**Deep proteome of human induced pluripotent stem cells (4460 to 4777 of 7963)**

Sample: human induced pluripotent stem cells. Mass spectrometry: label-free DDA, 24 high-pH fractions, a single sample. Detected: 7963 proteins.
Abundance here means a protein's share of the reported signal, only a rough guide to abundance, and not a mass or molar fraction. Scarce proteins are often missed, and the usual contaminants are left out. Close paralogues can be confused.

4460. FN3KRP Ketosamine-3-kinase; 15 ppm
4461. ATPAF1 ATP synthase mitochondrial F1 complex assembly factor 1; 15 ppm
4462. CLPTM1L Lipid scramblase CLPTM1L; 15 ppm
4463. EXOC8 Exocyst complex component 8; 15 ppm
4464. RAB4A Ras-related protein Rab-4A; 15 ppm
4465. SMAD2 Mothers against decapentaplegic homolog 2; 15 ppm
4466. CRYM Ketimine reductase mu-crystallin; 15 ppm
4467. RNPC3 RNA-binding region-containing protein 3; 15 ppm
4468. ANKRD27 Ankyrin repeat domain-containing protein 27; 15 ppm
4469. SCAP Sterol regulatory element-binding protein cleavage-activating protein; 15 ppm
4470. PPP1R9A Neurabin-1; 15 ppm
4471. G2E3 G2/M phase-specific E3 ubiquitin-protein ligase; 15 ppm
4472. NOVA2 RNA-binding protein Nova-2; 15 ppm
4473. NT5DC3 5'-nucleotidase domain-containing protein 3; 15 ppm
4474. CDYL Chromodomain Y-like protein; 15 ppm
4475. SMAP Small acidic protein; 15 ppm
4476. SPDL1 Protein Spindly; 15 ppm
4477. MTMR2 Phosphatidylinositol-3,5-bisphosphate 3-phosphatase MTMR2; 15 ppm
4478. TRAPPC3 Trafficking protein particle complex subunit 3; 15 ppm
4479. ATG2B Autophagy-related protein 2 homolog B; 15 ppm
4480. MTMR1 Phosphatidylinositol-3-phosphate phosphatase MTMR1; 15 ppm
4481. GPR107 Protein GPR107; 15 ppm
4482. TMEM106B Transmembrane protein 106B; 15 ppm
4483. CDKN2AIP CDKN2A-interacting protein; 15 ppm
4484. FNBP4 Formin-binding protein 4; 15 ppm
4485. RUNX1T1 Protein CBFA2T1; 15 ppm
4486. MALSU1 Mitochondrial assembly of ribosomal large subunit protein 1; 15 ppm
4487. PIAS4 E3 SUMO-protein ligase PIAS4; 15 ppm
4488. ZFX Zinc finger X-chromosomal protein; 15 ppm
4489. PFDN4 Prefoldin subunit 4; 15 ppm
4490. MBD4 Methyl-CpG-binding domain protein 4; 14 ppm
4491. EYA3 Protein phosphatase EYA3; 14 ppm
4492. LRRC14 Leucine-rich repeat-containing protein 14; 14 ppm
4493. ZFC3H1 Zinc finger C3H1 domain-containing protein; 14 ppm
4494. KIF5A Kinesin heavy chain isoform 5A; 14 ppm
4495. SPCS1 Signal peptidase complex subunit 1; 14 ppm
4496. PHF10 PHD finger protein 10; 14 ppm
4497. FHIP1A FHF complex subunit HOOK-interacting protein 1A; 14 ppm
4498. ING3 Inhibitor of growth protein 3; 14 ppm
4499. ZBTB9 Zinc finger and BTB domain-containing protein 9; 14 ppm
4500. CDH2 Cadherin-2; 14 ppm
4501. TARBP1 tRNA (guanosine(18)-2'-O)-methyltransferase TARBP1; 14 ppm
4502. NFRKB Nuclear factor related to kappa-B-binding protein; 14 ppm
4503. PEX10 Peroxisome biogenesis factor 10; 14 ppm
4504. EI24 Etoposide-induced protein 2.4 homolog; 14 ppm
4505. BUD31 Protein BUD31 homolog; 14 ppm
4506. RPTOR Regulatory-associated protein of mTOR; 14 ppm
4507. TSEN2 tRNA-splicing endonuclease subunit Sen2; 14 ppm
4508. TRMT2A tRNA (uracil-5-)-methyltransferase homolog A; 14 ppm
4509. PCSK9 Proprotein convertase subtilisin/kexin type 9; 14 ppm
4510. EPB41L4B Band 4.1-like protein 4B; 14 ppm
4511. VPS28 Vacuolar protein sorting-associated protein 28 homolog; 14 ppm
4512. PITPNM1 Membrane-associated phosphatidylinositol transfer protein 1; 14 ppm
4513. SMCR8 Guanine nucleotide exchange protein SMCR8; 14 ppm
4514. AUTS2 Autism susceptibility gene 2 protein; 14 ppm
4515. IRS1 Insulin receptor substrate 1; 14 ppm
4516. MYSM1 Deubiquitinase MYSM1; 14 ppm
4517. ZCCHC7 Zinc finger CCHC domain-containing protein 7; 14 ppm
4518. DHRS7 Dehydrogenase/reductase SDR family member 7; 14 ppm
4519. RBM33 RNA-binding protein 33; 14 ppm
4520. KIF1C Kinesin-like protein KIF1C; 14 ppm
4521. ATP2B4 Plasma membrane calcium-transporting ATPase 4; 14 ppm
4522. MAP3K7 Mitogen-activated protein kinase kinase kinase 7; 14 ppm
4523. FIZ1 Flt3-interacting zinc finger protein 1; 14 ppm
4524. BORCS6 BLOC-1-related complex subunit 6; 14 ppm
4525. HELB DNA helicase B; 14 ppm
4526. TEAD1 Transcriptional enhancer factor TEF-1; 14 ppm
4527. TXNRD2 Thioredoxin reductase 2, mitochondrial; 14 ppm
4528. RCHY1 RING finger and CHY zinc finger domain-containing protein 1; 14 ppm
4529. RP9 Retinitis pigmentosa 9 protein; 14 ppm
4530. SBF1 Myotubularin-related protein 5; 14 ppm
4531. SLC38A10 Solute carrier family 38 member 10; 14 ppm
4532. PRKAA2 5'-AMP-activated protein kinase catalytic subunit alpha-2; 14 ppm
4533. RAB39B Ras-related protein Rab-39B; 14 ppm
4534. BLTP3A Bridge-like lipid transfer protein family member 3A; 14 ppm
4535. STK26 Serine/threonine-protein kinase 26; 14 ppm
4536. PATJ InaD-like protein; 14 ppm
4537. PUS7L Pseudouridylate synthase PUS7L; 14 ppm
4538. SLC11A2 Natural resistance-associated macrophage protein 2; 14 ppm
4539. SLC1A3 Excitatory amino acid transporter 1; 14 ppm
4540. ZNF646 Zinc finger protein 646; 14 ppm
4541. ACOT8 Acyl-coenzyme A thioesterase 8; 14 ppm
4542. MRPS10 Small ribosomal subunit protein uS10m; 14 ppm
4543. FKBP15 FK506-binding protein 15; 14 ppm
4544. RPS6KB2 Ribosomal protein S6 kinase beta-2; 14 ppm
4545. FBXO30 F-box only protein 30; 14 ppm
4546. CDK5RAP2 CDK5 regulatory subunit-associated protein 2; 14 ppm
4547. ANTXR1 Anthrax toxin receptor 1; 14 ppm
4548. EIF4ENIF1 Eukaryotic translation initiation factor 4E transporter; 14 ppm
4549. SSBP2/SSBP3 Single-stranded DNA-binding protein 2; 14 ppm
4550. FUCA2 Plasma alpha-L-fucosidase; 14 ppm
4551. DROSHA Ribonuclease 3; 14 ppm
4552. FMNL3 Formin-like protein 3; 14 ppm
4553. AMACR Alpha-methylacyl-CoA racemase; 14 ppm
4554. CASP6 Caspase-6; 14 ppm
4555. TBC1D22B TBC1 domain family member 22B; 14 ppm
4556. CD2BP2 CD2 antigen cytoplasmic tail-binding protein 2; 14 ppm
4557. CDC6 Cell division control protein 6 homolog; 14 ppm
4558. C8orf82 UPF0598 protein C8orf82; 14 ppm
4559. MRM1 rRNA methyltransferase 1, mitochondrial; 14 ppm
4560. POMP Proteasome maturation protein; 14 ppm
4561. GTF2H1 General transcription factor IIH subunit 1; 14 ppm
4562. RHPN2 Rhophilin-2; 14 ppm
4563. DGKZ Diacylglycerol kinase zeta; 14 ppm
4564. UXT Protein UXT; 14 ppm
4565. SHKBP1 SH3KBP1-binding protein 1; 14 ppm
4566. VGLL4 Transcription cofactor vestigial-like protein 4; 14 ppm
4567. EXOSC8 Exosome complex component RRP43; 14 ppm
4568. ABHD17B Alpha/beta hydrolase domain-containing protein 17B; 14 ppm
4569. IVNS1ABP Influenza virus NS1A-binding protein; 14 ppm
4570. AAK1 AP2-associated protein kinase 1; 14 ppm
4571. KANSL2 KAT8 regulatory NSL complex subunit 2; 14 ppm
4572. PI4KB Phosphatidylinositol 4-kinase beta; 14 ppm
4573. IKBKB Inhibitor of nuclear factor kappa-B kinase subunit beta; 14 ppm
4574. NEO1 Neogenin; 14 ppm
4575. CTDNEP1 CTD nuclear envelope phosphatase 1; 14 ppm
4576. ARHGEF10L Rho guanine nucleotide exchange factor 10-like protein; 14 ppm
4577. ERICH1 Glutamate-rich protein 1; 14 ppm
4578. DGKA Diacylglycerol kinase alpha; 14 ppm
4579. NFAT5 Nuclear factor of activated T-cells 5; 14 ppm
4580. COQ6 Ubiquinone biosynthesis monooxygenase COQ6, mitochondrial; 14 ppm
4581. GGA2 ADP-ribosylation factor-binding protein GGA2; 14 ppm
4582. GGT7 Glutathione hydrolase 7; 14 ppm
4583. DCUN1D5 DCN1-like protein 5; 14 ppm
4584. GTPBP2 GTP-binding protein 2; 14 ppm
4585. PHKB Phosphorylase b kinase regulatory subunit beta; 14 ppm
4586. NUFIP1 FMR1-interacting protein NUFIP1; 14 ppm
4587. SHTN1 Shootin-1; 14 ppm
4588. GPC3 Glypican-3; 14 ppm
4589. PGGT1B Geranylgeranyl transferase type-1 subunit beta; 14 ppm
4590. INTS15 Integrator complex subunit 15; 14 ppm
4591. POGLUT1 Protein O-glucosyltransferase 1; 14 ppm
4592. HYCC1 Hyccin; 14 ppm
4593. CCM2 Cerebral cavernous malformations 2 protein; 14 ppm
4594. HEXA Beta-hexosaminidase subunit alpha; 14 ppm
4595. RABEPK Rab9 effector protein with kelch motifs; 14 ppm
4596. DYM Dymeclin; 14 ppm
4597. MAPK9 Mitogen-activated protein kinase 9; 14 ppm
4598. SETD1A Histone-lysine N-methyltransferase SETD1A; 14 ppm
4599. LMO7 LIM domain only protein 7; 14 ppm
4600. COL6A2 Collagen alpha-2(VI) chain; 14 ppm
4601. STK38L Serine/threonine-protein kinase 38-like; 13 ppm
4602. MFHAS1 Malignant fibrous histiocytoma-amplified sequence 1; 13 ppm
4603. C19orf25 UPF0449 protein C19orf25; 13 ppm
4604. KAT8 Histone acetyltransferase KAT8; 13 ppm
4605. MTFP1 Mitochondrial fission process protein 1; 13 ppm
4606. ITM2B Integral membrane protein 2B; 13 ppm
4607. ICA1 Islet cell autoantigen 1; 13 ppm
4608. ALG5 Dolichyl-phosphate beta-glucosyltransferase; 13 ppm
4609. PRTFDC1 Phosphoribosyltransferase domain-containing protein 1; 13 ppm
4610. BRAF Serine/threonine-protein kinase B-raf; 13 ppm
4611. RELA Transcription factor p65; 13 ppm
4612. SRCAP Helicase SRCAP; 13 ppm
4613. CLCN6 H(+)/Cl(-) exchange transporter 6; 13 ppm
4614. DNAJB12 DnaJ homolog subfamily B member 12; 13 ppm
4615. PLBD2 Putative phospholipase B-like 2; 13 ppm
4616. PPP2R5A Serine/threonine-protein phosphatase 2A 56 kDa regulatory subunit alpha isoform; 13 ppm
4617. STAT6 Signal transducer and activator of transcription 6; 13 ppm
4618. LAMA1 Laminin subunit alpha-1; 13 ppm
4619. USP13 Ubiquitin carboxyl-terminal hydrolase 13; 13 ppm
4620. LOC728743 C2H2-type domain-containing protein; 13 ppm
4621. SHPRH E3 ubiquitin-protein ligase SHPRH; 13 ppm
4622. COA3 Cytochrome c oxidase assembly factor 3 homolog, mitochondrial; 13 ppm
4623. CCDC117 Coiled-coil domain-containing protein 117; 13 ppm
4624. BECN1 Beclin-1; 13 ppm
4625. DNAJC19 Mitochondrial import inner membrane translocase subunit TIM14; 13 ppm
4626. TP53I3 Quinone oxidoreductase PIG3; 13 ppm
4627. P3H2 Prolyl 3-hydroxylase 2; 13 ppm
4628. RAPGEF2 Rap guanine nucleotide exchange factor 2; 13 ppm
4629. SBF2 Myotubularin-related protein 13; 13 ppm
4630. RAP2C Ras-related protein Rap-2c; 13 ppm
4631. WDR47 WD repeat-containing protein 47; 13 ppm
4632. WTAP Pre-mRNA-splicing regulator WTAP; 13 ppm
4633. KIAA1143 Uncharacterized protein KIAA1143; 13 ppm
4634. ANKZF1 tRNA endonuclease ANKZF1; 13 ppm
4635. IMPA2 Inositol monophosphatase 2; 13 ppm
4636. PRR36 Proline-rich protein 36; 13 ppm
4637. HSPE1-MOB4 10 kDa heat shock protein, mitochondrial; 13 ppm
4638. FAM118A Protein FAM118A; 13 ppm
4639. STK10 Serine/threonine-protein kinase 10; 13 ppm
4640. ELP5 Elongator complex protein 5; 13 ppm
4641. TMT1A Thiol S-methyltransferase TMT1A; 13 ppm
4642. WFS1 Wolframin; 13 ppm
4643. MAP7D1 MAP7 domain-containing protein 1; 13 ppm
4644. AXL Tyrosine-protein kinase receptor UFO; 13 ppm
4645. ATE1 Arginyl-tRNA--protein transferase 1; 13 ppm
4646. VPS52 Vacuolar protein sorting-associated protein 52 homolog; 13 ppm
4647. GPS2 G protein pathway suppressor 2; 13 ppm
4648. HSPA13 Heat shock 70 kDa protein 13; 13 ppm
4649. TMEM126A Transmembrane protein 126A; 13 ppm
4650. TTC4 Tetratricopeptide repeat protein 4; 13 ppm
4651. TSKU Tsukushi; 13 ppm
4652. MRPL22 Large ribosomal subunit protein uL22m; 13 ppm
4653. ATL1 Atlastin-1; 13 ppm
4654. DUS3L tRNA-dihydrouridine(47) synthase [NAD(P)(+)]-like; 13 ppm
4655. UBXN4 UBX domain-containing protein 4; 13 ppm
4656. COQ7 NADPH-dependent 3-demethoxyubiquinone 3-hydroxylase, mitochondrial; 13 ppm
4657. TEX30 Testis-expressed protein 30; 13 ppm
4658. RAB34 Ras-related protein Rab-34; 13 ppm
4659. CIAO3 Cytosolic iron-sulfur assembly component 3; 13 ppm
4660. MRPL49 Large ribosomal subunit protein mL49; 13 ppm
4661. KIF3A Kinesin-like protein KIF3A; 13 ppm
4662. ERCC3 General transcription and DNA repair factor IIH helicase/translocase subunit XPB; 13 ppm
4663. SELENOF Selenoprotein F; 13 ppm
4664. ICE1 Little elongation complex subunit 1; 13 ppm
4665. TENT4B Terminal nucleotidyltransferase 4B; 13 ppm
4666. MBOAT7 Membrane-bound acylglycerophosphatidylinositol O-acyltransferase MBOAT7; 13 ppm
4667. MARCKSL1 MARCKS-related protein; 13 ppm
4668. RPLP1 Large ribosomal subunit protein P1; 13 ppm
4669. MPZL1 Myelin protein zero-like protein 1; 13 ppm
4670. MGRN1 E3 ubiquitin-protein ligase MGRN1; 13 ppm
4671. POP7 Ribonuclease P protein subunit p20; 13 ppm
4672. CLTB Clathrin light chain B; 13 ppm
4673. GTF2H3 General transcription factor IIH subunit 3; 13 ppm
4674. TRIM32 E3 ubiquitin-protein ligase TRIM32; 13 ppm
4675. WDR89 WD repeat-containing protein 89; 13 ppm
4676. KDM5A Lysine-specific demethylase 5A; 13 ppm
4677. GNA12 Guanine nucleotide-binding protein subunit alpha-12; 13 ppm
4678. TIMM21 Mitochondrial import inner membrane translocase subunit Tim21; 13 ppm
4679. SLK STE20-like serine/threonine-protein kinase; 13 ppm
4680. KDM5C Lysine-specific demethylase 5C; 13 ppm
4681. MINPP1 Multiple inositol polyphosphate phosphatase 1; 13 ppm
4682. CTNNAL1 Alpha-catulin; 13 ppm
4683. CENPK Centromere protein K; 13 ppm
4684. BUD13 BUD13 homolog; 13 ppm
4685. NCAPH2 Condensin-2 complex subunit H2; 13 ppm
4686. DYNLT1 Dynein light chain Tctex-type 1; 13 ppm
4687. TBC1D9B TBC1 domain family member 9B; 13 ppm
4688. DLG4 Disks large homolog 4; 13 ppm
4689. PGAP1 GPI inositol-deacylase; 13 ppm
4690. ATP8A1 Phospholipid-transporting ATPase IA; 13 ppm
4691. CAVIN1 Caveolae-associated protein 1; 13 ppm
4692. SCRN2 Secernin-2; 13 ppm
4693. LYPLA1 Acyl-protein thioesterase 1; 13 ppm
4694. SIPA1 Signal-induced proliferation-associated protein 1; 13 ppm
4695. NYNRIN Protein NYNRIN; 13 ppm
4696. ATG7 Ubiquitin-like modifier-activating enzyme ATG7; 13 ppm
4697. SLC12A4 Solute carrier family 12 member 4; 13 ppm
4698. FKBP14 Peptidyl-prolyl cis-trans isomerase FKBP14; 13 ppm
4699. DDX25 ATP-dependent RNA helicase DDX25; 13 ppm
4700. CHSY1 Chondroitin sulfate synthase 1; 13 ppm
4701. HDAC4 Histone deacetylase 4; 13 ppm
4702. WDFY2 WD repeat and FYVE domain-containing protein 2; 13 ppm
4703. NOL7 U3 small nucleolar RNA-associated protein NOL7; 13 ppm
4704. COMMD1 COMM domain-containing protein 1; 13 ppm
4705. SORBS1 Sorbin and SH3 domain-containing protein 1; 13 ppm
4706. CDV3 Protein CDV3 homolog; 13 ppm
4707. TTL Tubulin--tyrosine ligase; 13 ppm
4708. PPM1L Protein phosphatase 1L; 13 ppm
4709. MICU2 Calcium uptake protein 2, mitochondrial; 13 ppm
4710. PTPN5 Tyrosine-protein phosphatase non-receptor type 5; 13 ppm
4711. PDF Peptide deformylase, mitochondrial; 13 ppm
4712. PMM2 Phosphomannomutase 2; 13 ppm
4713. LRRC57 Leucine-rich repeat-containing protein 57; 13 ppm
4714. SNAPIN SNARE-associated protein Snapin; 13 ppm
4715. PAN3 PAN2-PAN3 deadenylation complex subunit PAN3; 13 ppm
4716. HIP1R Huntingtin-interacting protein 1-related protein; 13 ppm
4717. KBTBD6 Kelch repeat and BTB domain-containing protein 6; 13 ppm
4718. NFX1 Transcriptional repressor NF-X1; 13 ppm
4719. ZNF286A Zinc finger protein 286A; 13 ppm
4720. GALC Galactocerebrosidase; 13 ppm
4721. CRBN Protein cereblon; 13 ppm
4722. TMPPE Transmembrane protein with metallophosphoesterase domain; 13 ppm
4723. KAT5 Histone acetyltransferase KAT5; 13 ppm
4724. TMEM223 Transmembrane protein 223; 13 ppm
4725. FGFR1 Fibroblast growth factor receptor 1; 13 ppm
4726. GDE1 Glycerophosphodiester phosphodiesterase 1; 12 ppm
4727. TSTD2 Thiosulfate sulfurtransferase/rhodanese-like domain-containing protein 2; 12 ppm
4728. COG3 Conserved oligomeric Golgi complex subunit 3; 12 ppm
4729. GINS1 DNA replication complex GINS protein PSF1; 12 ppm
4730. SLU7 Pre-mRNA-splicing factor SLU7; 12 ppm
4731. ZNF618 Zinc finger protein 618; 12 ppm
4732. NFKB2 Nuclear factor NF-kappa-B p100 subunit; 12 ppm
4733. ARFGAP3 ADP-ribosylation factor GTPase-activating protein 3; 12 ppm
4734. DOP1A Protein DOP1A; 12 ppm
4735. CASKIN2 Caskin-2; 12 ppm
4736. KLHL25 Kelch-like protein 25; 12 ppm
4737. MTM1 Myotubularin; 12 ppm
4738. SEC62 Translocation protein SEC62; 12 ppm
4739. BET1 BET1 homolog; 12 ppm
4740. LMAN2L VIP36-like protein; 12 ppm
4741. IGSF8 Immunoglobulin superfamily member 8; 12 ppm
4742. PITPNC1 Cytoplasmic phosphatidylinositol transfer protein 1; 12 ppm
4743. ZNF525 Zinc finger protein 525; 12 ppm
4744. ARL14EP ARL14 effector protein; 12 ppm
4745. COIL Coilin; 12 ppm
4746. PINX1 PIN2/TERF1-interacting telomerase inhibitor 1; 12 ppm
4747. RRM2B Ribonucleoside-diphosphate reductase subunit M2 B; 12 ppm
4748. HSBP1 Heat shock factor-binding protein 1; 12 ppm
4749. MCRIP2 MAPK regulated corepressor interacting protein 2; 12 ppm
4750. CHD3 Chromodomain-helicase-DNA-binding protein 3; 12 ppm
4751. GNA14 Guanine nucleotide-binding protein subunit alpha-14; 12 ppm
4752. STX3 Syntaxin-3; 12 ppm
4753. PRDM10 PR domain zinc finger protein 10; 12 ppm
4754. ATP13A3 Polyamine-transporting ATPase 13A3; 12 ppm
4755. METTL9 Protein-L-histidine N-pros-methyltransferase; 12 ppm
4756. TAOK2 Serine/threonine-protein kinase TAO2; 12 ppm
4757. THAP4 Peroxynitrite isomerase THAP4; 12 ppm
4758. CSK Tyrosine-protein kinase CSK; 12 ppm
4759. B4GALT5 Beta-1,4-galactosyltransferase 5; 12 ppm
4760. CNOT3 CCR4-NOT transcription complex subunit 3; 12 ppm
4761. RPS4Y1 Small ribosomal subunit protein eS4, Y isoform 1; 12 ppm
4762. LARP7 La-related protein 7; 12 ppm
4763. ELOVL5 Very long chain fatty acid elongase 5; 12 ppm
4764. LMTK2 Serine/threonine-protein kinase LMTK2; 12 ppm
4765. LIN7C Protein lin-7 homolog C; 12 ppm
4766. PRKD3 Serine/threonine-protein kinase D3; 12 ppm
4767. OCLN Occludin; 12 ppm
4768. KRI1 Protein KRI1 homolog; 12 ppm
4769. GRHL2 Grainyhead-like protein 2 homolog; 12 ppm
4770. CDK5RAP3 CDK5 regulatory subunit-associated protein 3; 12 ppm
4771. ZNF346 Zinc finger protein 346; 12 ppm
4772. AK6 Adenylate kinase isoenzyme 6; 12 ppm
4773. ATP2C1 Calcium-transporting ATPase type 2C member 1; 12 ppm
4774. MTIF2 Translation initiation factor IF-2, mitochondrial; 12 ppm
4775. FADS3 Fatty acid desaturase 3; 12 ppm
4776. YIPF1 Protein YIPF1; 12 ppm
4777. MAX Protein max; 12 ppm